Delta(14)-sterol reductase (CTHT_0022090) in Chaetomium thermophilum

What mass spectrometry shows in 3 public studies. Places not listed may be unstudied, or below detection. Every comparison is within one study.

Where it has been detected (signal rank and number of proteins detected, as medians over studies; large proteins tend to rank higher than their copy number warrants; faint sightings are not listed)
* mycelium  rank 1100 of 3700 (1 study)
* cultured cells  rank 1600 of 5000 (1 study)

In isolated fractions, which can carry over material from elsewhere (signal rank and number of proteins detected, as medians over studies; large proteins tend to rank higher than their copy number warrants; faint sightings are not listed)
* cultured cells, high-molecular-weight SEC fractions  rank 750 of 3000 (1 study)